== CNAG_03655, PH domain-containing protein in Cryptococcus neoformans ==

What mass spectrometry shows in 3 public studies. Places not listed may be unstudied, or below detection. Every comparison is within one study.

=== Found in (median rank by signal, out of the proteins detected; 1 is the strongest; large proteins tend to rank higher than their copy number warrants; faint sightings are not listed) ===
* cultured cells; rank 910 of 2500 (2 studies, 800 to 1000)

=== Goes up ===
* Cryptococcus neoformans serotype A strains cultured in YPD broth; latent isolate UgCl223 vs reference strain KN99α: 4.1× (n=4)

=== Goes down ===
* Cryptococcus neoformans KN99 cells; DMEM at 37°C and 5% CO2 vs YPD at 30°C, wild type: 2× (n=4)